**Equus caballus POGLUT1 (Protein O-glucosyltransferase 1)**

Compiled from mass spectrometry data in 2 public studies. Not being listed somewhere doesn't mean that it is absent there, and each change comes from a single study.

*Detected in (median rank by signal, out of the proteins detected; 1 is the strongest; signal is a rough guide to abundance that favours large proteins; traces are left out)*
• superficial digital flexor tendon — #1500 of 4600 (1 study)
• myofibroblasts — #1400 of 3200 (1 study)
• common digital extensor tendon — #1600 of 3800 (1 study)
• deep digital flexor tendon — #1800 of 3900 (1 study)